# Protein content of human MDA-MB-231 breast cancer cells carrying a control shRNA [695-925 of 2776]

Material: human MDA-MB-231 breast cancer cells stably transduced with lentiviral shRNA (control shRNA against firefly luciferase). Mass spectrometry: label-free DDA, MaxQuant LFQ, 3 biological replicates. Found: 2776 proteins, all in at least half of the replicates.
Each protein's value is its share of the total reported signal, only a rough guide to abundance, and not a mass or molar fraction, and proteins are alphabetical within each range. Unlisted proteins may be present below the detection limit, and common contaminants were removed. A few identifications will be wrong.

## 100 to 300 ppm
{"Symbol": "AARS1", "Description": "Alanine--tRNA ligase, cytoplasmic"}
{"Symbol": "ABCE1", "Description": "ATP-binding cassette sub-family E member 1"}
{"Symbol": "ABCF1", "Description": "ATP-binding cassette sub-family F member 1"}
{"Symbol": "ABCF2", "Description": "ATP-binding cassette sub-family F member 2"}
{"Symbol": "ACADM", "Description": "Medium-chain specific acyl-CoA dehydrogenase, mitochondrial"}
{"Symbol": "ACAT2", "Description": "Acetyl-CoA acetyltransferase, cytosolic"}
{"Symbol": "ACTR1A", "Description": "Alpha-centractin"}
{"Symbol": "AK2", "Description": "Adenylate kinase 2, mitochondrial"}
{"Symbol": "ANLN", "Description": "Anillin"}
{"Symbol": "ANP32E", "Description": "Acidic leucine-rich nuclear phosphoprotein 32 family member E"}
{"Symbol": "ANXA4", "Description": "Annexin A4"}
{"Symbol": "AP2A1", "Description": "AP-2 complex subunit alpha-1"}
{"Symbol": "ARPC1B", "Description": "Actin related protein 2/3 complex subunit 1B"}
{"Symbol": "ARPC2", "Description": "Actin-related protein 2/3 complex subunit 2"}
{"Symbol": "ATAD3B", "Description": "ATPase family AAA domain-containing protein 3B"}
{"Symbol": "ATP2B1", "Description": "Plasma membrane calcium-transporting ATPase 1"}
{"Symbol": "BAG2", "Description": "BAG family molecular chaperone regulator 2"}
{"Symbol": "BAZ1B", "Description": "Tyrosine-protein kinase BAZ1B"}
{"Symbol": "BTF3", "Description": "Transcription factor BTF3"}
{"Symbol": "BUB3", "Description": "Mitotic checkpoint protein BUB3"}
{"Symbol": "CAPN1", "Description": "Calpain-1 catalytic subunit"}
{"Symbol": "CAPRIN1", "Description": "Caprin-1"}
{"Symbol": "CBX5", "Description": "Chromobox protein homolog 5"}
{"Symbol": "CCAR1", "Description": "Cell division cycle and apoptosis regulator protein 1"}
{"Symbol": "CCAR2", "Description": "Cell cycle and apoptosis regulator protein 2"}
{"Symbol": "CCDC47", "Description": "PAT complex subunit CCDC47"}
{"Symbol": "CD59", "Description": "CD59 glycoprotein"}
{"Symbol": "CDC42BPA", "Description": "Serine/threonine-protein kinase MRCK alpha"}
{"Symbol": "CHORDC1", "Description": "Cysteine and histidine-rich domain-containing protein 1"}
{"Symbol": "CNP", "Description": "2',3'-cyclic-nucleotide 3'-phosphodiesterase"}
{"Symbol": "COPB2", "Description": "Coatomer subunit beta'"}
{"Symbol": "COPE", "Description": "Coatomer subunit epsilon"}
{"Symbol": "CORO1B", "Description": "Coronin-1B"}
{"Symbol": "COTL1", "Description": "Coactosin-like protein"}
{"Symbol": "CPSF6", "Description": "Cleavage and polyadenylation specificity factor subunit 6"}
{"Symbol": "CRTAP", "Description": "Cartilage-associated protein"}
{"Symbol": "CSDE1", "Description": "Cold shock domain-containing protein E1"}
{"Symbol": "CSNK2B", "Description": "Casein kinase II subunit beta"}
{"Symbol": "CTSB", "Description": "Cathepsin B"}
{"Symbol": "CUL4B", "Description": "Cullin-4B"}
{"Symbol": "CYCS", "Description": "Cytochrome c"}
{"Symbol": "DDOST", "Description": "Dolichyl-diphosphooligosaccharide--protein glycosyltransferase 48 kDa subunit"}
{"Symbol": "DDX18", "Description": "ATP-dependent RNA helicase DDX18"}
{"Symbol": "DDX27", "Description": "Probable ATP-dependent RNA helicase DDX27"}
{"Symbol": "DDX39A", "Description": "ATP-dependent RNA helicase DDX39A"}
{"Symbol": "DDX6", "Description": "Probable ATP-dependent RNA helicase DDX6"}
{"Symbol": "DECR1", "Description": "2,4-dienoyl-CoA reductase [(3E)-enoyl-CoA-producing], mitochondrial"}
{"Symbol": "DIAPH1", "Description": "Protein diaphanous homolog 1"}
{"Symbol": "DNM1L", "Description": "Dynamin-1-like protein"}
{"Symbol": "DNM2", "Description": "Dynamin-2"}
{"Symbol": "DSTN", "Description": "Destrin"}
{"Symbol": "DTYMK", "Description": "Thymidylate kinase"}
{"Symbol": "EBNA1BP2", "Description": "Probable rRNA-processing protein EBP2"}
{"Symbol": "ECI2", "Description": "Enoyl-CoA delta isomerase 2"}
{"Symbol": "EHD2", "Description": "EH domain-containing protein 2"}
{"Symbol": "EIF1", "Description": "Eukaryotic translation initiation factor 1"}
{"Symbol": "EIF3K", "Description": "Eukaryotic translation initiation factor 3 subunit K"}
{"Symbol": "EIF3M", "Description": "Eukaryotic translation initiation factor 3 subunit M"}
{"Symbol": "ELOB", "Description": "Elongin-B"}
{"Symbol": "ELOC", "Description": "Elongin-C"}
{"Symbol": "ETFB", "Description": "Electron transfer flavoprotein subunit beta"}
{"Symbol": "EWSR1", "Description": "RNA-binding protein EWS"}
{"Symbol": "FARSB", "Description": "Phenylalanine--tRNA ligase beta subunit"}
{"Symbol": "FDPS", "Description": "Farnesyl pyrophosphate synthase"}
{"Symbol": "FKBP3", "Description": "Peptidyl-prolyl cis-trans isomerase FKBP3"}
{"Symbol": "FXR1", "Description": "RNA-binding protein FXR1"}
{"Symbol": "G3BP2", "Description": "Ras GTPase-activating protein-binding protein 2"}
{"Symbol": "G6PD", "Description": "Glucose-6-phosphate 1-dehydrogenase"}
{"Symbol": "GFPT1", "Description": "Glutamine--fructose-6-phosphate aminotransferase [isomerizing] 1"}
{"Symbol": "GLRX3", "Description": "Glutaredoxin-3"}
{"Symbol": "GMPS", "Description": "GMP synthase [glutamine-hydrolyzing]"}
{"Symbol": "GNB1", "Description": "Guanine nucleotide-binding protein G(I)/G(S)/G(T) subunit beta-1"}
{"Symbol": "GNL3", "Description": "Guanine nucleotide-binding protein-like 3"}
{"Symbol": "GOT1", "Description": "Aspartate aminotransferase, cytoplasmic"}
{"Symbol": "GPD2", "Description": "Glycerol-3-phosphate dehydrogenase, mitochondrial"}
{"Symbol": "GRPEL1", "Description": "GrpE protein homolog 1, mitochondrial"}
{"Symbol": "GTF2I", "Description": "General transcription factor II-I"}
{"Symbol": "HADH", "Description": "Hydroxyacyl-coenzyme A dehydrogenase, mitochondrial"}
{"Symbol": "HDAC2", "Description": "Histone deacetylase 2"}
{"Symbol": "HMGB3", "Description": "High mobility group protein B3"}
{"Symbol": "HMGN2/HMGN3", "Description": "Non-histone chromosomal protein HMG-17"}
{"Symbol": "HNRNPUL2", "Description": "Heterogeneous nuclear ribonucleoprotein U-like protein 2"}
{"Symbol": "HPRT1", "Description": "Hypoxanthine-guanine phosphoribosyltransferase"}
{"Symbol": "HSD17B4", "Description": "Peroxisomal multifunctional enzyme type 2"}
{"Symbol": "HUWE1", "Description": "E3 ubiquitin-protein ligase HUWE1"}
{"Symbol": "IDH1", "Description": "Isocitrate dehydrogenase [NADP] cytoplasmic"}
{"Symbol": "ILK", "Description": "Scaffold protein ILK"}
{"Symbol": "JPT1", "Description": "Jupiter microtubule associated homolog 1"}
{"Symbol": "LAMP1", "Description": "Lysosome-associated membrane glycoprotein 1"}
{"Symbol": "LARS1", "Description": "Leucine--tRNA ligase, cytoplasmic"}
{"Symbol": "LGALS3", "Description": "Galectin-3"}
{"Symbol": "MACF1", "Description": "Microtubule-actin cross-linking factor 1, isoforms 1/2/3/4/5"}
{"Symbol": "MANF", "Description": "Mesencephalic astrocyte-derived neurotrophic factor"}
{"Symbol": "MAPK1", "Description": "Mitogen-activated protein kinase 1"}
{"Symbol": "MARS1", "Description": "Methionine--tRNA ligase, cytoplasmic"}
{"Symbol": "METAP2", "Description": "Methionine aminopeptidase 2"}
{"Symbol": "MLEC", "Description": "Malectin"}
{"Symbol": "MRPS27", "Description": "Small ribosomal subunit protein mS27"}
{"Symbol": "MSH6", "Description": "DNA mismatch repair protein Msh6"}
{"Symbol": "MT2A/MT1M/MT1X/…", "Description": "Metallothionein-2"}
{"Symbol": "MTA2", "Description": "Metastasis-associated protein MTA2"}
{"Symbol": "MTCH2", "Description": "Mitochondrial carrier homolog 2"}
{"Symbol": "MTDH", "Description": "Protein LYRIC"}
{"Symbol": "MYO1B", "Description": "Unconventional myosin-Ib"}
{"Symbol": "MYO6", "Description": "Unconventional myosin-VI"}
{"Symbol": "NAA15", "Description": "N-alpha-acetyltransferase 15, NatA auxiliary subunit"}
{"Symbol": "NANS", "Description": "N-acetylneuraminate-9-phosphate synthase"}
{"Symbol": "NAPA", "Description": "Alpha-soluble NSF attachment protein"}
{"Symbol": "NAT10", "Description": "RNA cytidine acetyltransferase"}
{"Symbol": "NCAPD2", "Description": "Condensin complex subunit 1"}
{"Symbol": "NEXN", "Description": "Nexilin"}
{"Symbol": "NNT", "Description": "NAD(P) transhydrogenase, mitochondrial"}
{"Symbol": "NOLC1", "Description": "Nucleolar and coiled-body phosphoprotein 1"}
{"Symbol": "NOP2", "Description": "28S rRNA (cytosine(4447)-C(5))-methyltransferase"}
{"Symbol": "NUCB1", "Description": "Nucleobindin-1"}
{"Symbol": "NUCB2", "Description": "Nucleobindin-2"}
{"Symbol": "NUDT21", "Description": "Cleavage and polyadenylation specificity factor subunit 5"}
{"Symbol": "NUP155", "Description": "Nuclear pore complex protein Nup155"}
{"Symbol": "NUP93", "Description": "Nuclear pore complex protein Nup93"}
{"Symbol": "P3H1", "Description": "Prolyl 3-hydroxylase 1"}
{"Symbol": "PABPC4", "Description": "Polyadenylate-binding protein 4"}
{"Symbol": "PABPN1", "Description": "Polyadenylate-binding protein 2"}
{"Symbol": "PALLD", "Description": "Palladin"}
{"Symbol": "PAPSS2", "Description": "Bifunctional 3'-phosphoadenosine 5'-phosphosulfate synthase 2"}
{"Symbol": "PAWR", "Description": "PRKC apoptosis WT1 regulator protein"}
{"Symbol": "PC", "Description": "Pyruvate carboxylase, mitochondrial"}
{"Symbol": "PDCD5", "Description": "Programmed cell death protein 5"}
{"Symbol": "PDLIM7", "Description": "PDZ and LIM domain protein 7"}
{"Symbol": "PES1", "Description": "Pescadillo homolog"}
{"Symbol": "PFDN2", "Description": "Prefoldin subunit 2"}
{"Symbol": "PGLS", "Description": "6-phosphogluconolactonase"}
{"Symbol": "PITRM1", "Description": "Presequence protease, mitochondrial"}
{"Symbol": "PNN", "Description": "Pinin"}
{"Symbol": "PNP", "Description": "Purine nucleoside phosphorylase"}
{"Symbol": "PPP2CA", "Description": "Serine/threonine-protein phosphatase 2A catalytic subunit alpha isoform"}
{"Symbol": "PRKAR2A", "Description": "cAMP-dependent protein kinase type II-alpha regulatory subunit"}
{"Symbol": "PRMT5", "Description": "Protein arginine N-methyltransferase 5"}
{"Symbol": "PRNP", "Description": "Major prion protein"}
{"Symbol": "PRPF40A", "Description": "Pre-mRNA-processing factor 40 homolog A"}
{"Symbol": "PRPF6", "Description": "Pre-mRNA-processing factor 6"}
{"Symbol": "PSMB2", "Description": "Proteasome subunit beta type-2"}
{"Symbol": "PSMB5", "Description": "Proteasome subunit beta type-5"}
{"Symbol": "PSMD13", "Description": "26S proteasome non-ATPase regulatory subunit 13"}
{"Symbol": "PSMD6", "Description": "26S proteasome non-ATPase regulatory subunit 6"}
{"Symbol": "PSME2", "Description": "Proteasome activator complex subunit 2"}
{"Symbol": "PSME3", "Description": "Proteasome activator complex subunit 3"}
{"Symbol": "PTPN1", "Description": "Tyrosine-protein phosphatase non-receptor type 1"}
{"Symbol": "PYGL", "Description": "Glycogen phosphorylase, liver form"}
{"Symbol": "RAB10", "Description": "Ras-related protein Rab-10"}
{"Symbol": "RAB5C", "Description": "Ras-related protein Rab-5C"}
{"Symbol": "RABGGTA", "Description": "Geranylgeranyl transferase type-2 subunit alpha"}
{"Symbol": "RAC2", "Description": "Ras-related C3 botulinum toxin substrate 2"}
{"Symbol": "RALA", "Description": "Ras-related protein Ral-A"}
{"Symbol": "RBBP4", "Description": "Histone-binding protein RBBP4"}
{"Symbol": "RBM4/RBM4B", "Description": "RNA-binding protein 4"}
{"Symbol": "RBM8A", "Description": "RNA-binding protein 8A"}
{"Symbol": "RCC2", "Description": "Protein RCC2"}
{"Symbol": "REEP5", "Description": "Receptor expression-enhancing protein 5"}
{"Symbol": "REXO2", "Description": "Oligoribonuclease, mitochondrial"}
{"Symbol": "RNPS1", "Description": "RNA-binding protein with serine-rich domain 1"}
{"Symbol": "RPA1", "Description": "Replication protein A 70 kDa DNA-binding subunit"}
{"Symbol": "RPA2", "Description": "Replication protein A 32 kDa subunit"}
{"Symbol": "RPL35", "Description": "Large ribosomal subunit protein uL29"}
{"Symbol": "RPL38", "Description": "Large ribosomal subunit protein eL38"}
{"Symbol": "RPS24", "Description": "Small ribosomal subunit protein eS24"}
{"Symbol": "RRP12", "Description": "RRP12-like protein"}
{"Symbol": "RRP9", "Description": "U3 small nucleolar RNA-interacting protein 2"}
{"Symbol": "RTN3", "Description": "Reticulon-3"}
{"Symbol": "S100A4", "Description": "Protein S100-A4"}
{"Symbol": "SART1", "Description": "U4/U6.U5 tri-snRNP-associated protein 1"}
{"Symbol": "SBDS", "Description": "Ribosome maturation protein SBDS"}
{"Symbol": "SCFD1", "Description": "Sec1 family domain-containing protein 1"}
{"Symbol": "SDHB", "Description": "Succinate dehydrogenase [ubiquinone] iron-sulfur subunit, mitochondrial"}
{"Symbol": "SEC23A", "Description": "Protein transport protein Sec23A"}
{"Symbol": "SEC61A1", "Description": "Protein transport protein Sec61 subunit alpha isoform 1"}
{"Symbol": "SEC61B", "Description": "Protein transport protein Sec61 subunit beta"}
{"Symbol": "SEPTIN7", "Description": "Septin-7"}
{"Symbol": "SF3B6", "Description": "Splicing factor 3B subunit 6"}
{"Symbol": "SKP1", "Description": "S-phase kinase-associated protein 1"}
{"Symbol": "SLC7A5", "Description": "Large neutral amino acids transporter small subunit 1"}
{"Symbol": "SMC4", "Description": "Structural maintenance of chromosomes protein 4"}
{"Symbol": "SNRPA1", "Description": "U2 small nuclear ribonucleoprotein A'"}
{"Symbol": "SNW1", "Description": "SNW domain-containing protein 1"}
{"Symbol": "SOD1", "Description": "Superoxide dismutase [Cu-Zn]"}
{"Symbol": "SON", "Description": "Protein SON"}
{"Symbol": "SRI", "Description": "Sorcin"}
{"Symbol": "SRP9", "Description": "Signal recognition particle 9 kDa protein"}
{"Symbol": "SRRM1", "Description": "Serine/arginine repetitive matrix protein 1"}
{"Symbol": "SRSF11", "Description": "Serine/arginine-rich splicing factor 11"}
{"Symbol": "SRSF6", "Description": "Serine/arginine-rich splicing factor 6"}
{"Symbol": "SSBP1", "Description": "Single-stranded DNA-binding protein, mitochondrial"}
{"Symbol": "SSR4", "Description": "Translocon-associated protein subunit delta"}
{"Symbol": "STAT1", "Description": "Signal transducer and activator of transcription 1-alpha/beta"}
{"Symbol": "STAU1", "Description": "Double-stranded RNA-binding protein Staufen homolog 1"}
{"Symbol": "STOML2", "Description": "Stomatin-like protein 2, mitochondrial"}
{"Symbol": "SUCLG2", "Description": "Succinate--CoA ligase [GDP-forming] subunit beta, mitochondrial"}
{"Symbol": "SUMO1", "Description": "Small ubiquitin-related modifier 1"}
{"Symbol": "TCOF1", "Description": "Treacle protein"}
{"Symbol": "TIMM9", "Description": "Mitochondrial import inner membrane translocase subunit Tim9"}
{"Symbol": "TMED9", "Description": "Transmembrane emp24 domain-containing protein 9"}
{"Symbol": "TMOD3", "Description": "Tropomodulin-3"}
{"Symbol": "TOMM22", "Description": "Mitochondrial import receptor subunit TOM22 homolog"}
{"Symbol": "TOMM34", "Description": "Mitochondrial import receptor subunit TOM34"}
{"Symbol": "TPM1", "Description": "Tropomyosin 1"}
{"Symbol": "TPX2", "Description": "Targeting protein for Xklp2"}
{"Symbol": "TRA2B", "Description": "Transformer-2 protein homolog beta"}
{"Symbol": "TRAP1", "Description": "Heat shock protein 75 kDa, mitochondrial"}
{"Symbol": "TRIM25", "Description": "E3 ubiquitin/ISG15 ligase TRIM25"}
{"Symbol": "TXNDC17", "Description": "Thioredoxin domain-containing protein 17"}
{"Symbol": "TXNL1", "Description": "Thioredoxin-like protein 1"}
{"Symbol": "TXNRD1", "Description": "Thioredoxin reductase 1, cytoplasmic"}
{"Symbol": "TYMS", "Description": "Thymidylate synthase"}
{"Symbol": "U2SURP", "Description": "U2 snRNP-associated SURP motif-containing protein"}
{"Symbol": "UAP1", "Description": "UDP-N-acetylhexosamine pyrophosphorylase"}
{"Symbol": "UBE2I", "Description": "SUMO-conjugating enzyme UBC9"}
{"Symbol": "UBQLN1", "Description": "Ubiquilin-1"}
{"Symbol": "UCHL3", "Description": "Ubiquitin carboxyl-terminal hydrolase isozyme L3"}
{"Symbol": "UGDH", "Description": "UDP-glucose 6-dehydrogenase"}
{"Symbol": "UGGT1", "Description": "UDP-glucose:glycoprotein glucosyltransferase 1"}
{"Symbol": "UNC13D", "Description": "Protein unc-13 homolog D"}
{"Symbol": "UQCRC2", "Description": "Cytochrome b-c1 complex subunit 2, mitochondrial"}
{"Symbol": "USO1", "Description": "General vesicular transport factor p115"}
{"Symbol": "USP5", "Description": "Ubiquitin carboxyl-terminal hydrolase 5"}
{"Symbol": "VAMP3", "Description": "Vesicle-associated membrane protein 3"}
{"Symbol": "VAMP8", "Description": "Vesicle-associated membrane protein 8"}
{"Symbol": "VPS35", "Description": "Vacuolar protein sorting-associated protein 35"}
{"Symbol": "WDHD1", "Description": "WD repeat and HMG-box DNA-binding protein 1"}
{"Symbol": "XPO1", "Description": "Exportin-1"}
{"Symbol": "XRN2", "Description": "5'-3' exoribonuclease 2"}
{"Symbol": "YWHAH", "Description": "14-3-3 protein eta"}
{"Symbol": "ZYX", "Description": "Zyxin"}